dkc1, H/ACA ribonucleoprotein complex subunit DKC1 in Danio rerio

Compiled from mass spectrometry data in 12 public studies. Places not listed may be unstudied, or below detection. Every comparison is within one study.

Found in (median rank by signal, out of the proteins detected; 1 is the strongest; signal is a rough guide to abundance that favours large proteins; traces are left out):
  larva; no. 680 of 6000 (1 study)
  gut; no. 210 of 480 (1 study)
  gastrointestinal tract; no. 560 of 1700 (1 study)
  larval trunk; no. 1100 of 5700 (1 study)
  embryo; no. 1400 of 7700 (1 study)
  PAC2 cells; no. 1400 of 6400 (1 study)
  liver; no. 1300 of 5200 (1 study)
  retina; no. 840 of 1300 (1 study)
  endothelial cells; no. 1300 of 2000 (1 study)
  sperm; no. 2200 of 4700 (1 study)
  eye; no. 1900 of 2700 (1 study)
  ventricle; no. 3300 of 5000 (1 study)